UBE2M, Ubiquitin conjugating enzyme E2 M in Felis catus [M3W0W9]

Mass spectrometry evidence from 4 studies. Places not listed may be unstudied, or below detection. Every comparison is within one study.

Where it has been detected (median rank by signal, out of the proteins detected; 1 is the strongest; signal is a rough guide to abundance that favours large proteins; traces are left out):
oocytes  no. 1100 of 3200 (1 study)
renal cortex  no. 1100 of 2600 (1 study)
skeletal muscle  no. 970 of 2100 (1 study)
blood serum  no. 970 of 1600 (1 study)
renal medulla  no. 1500 of 2400 (1 study)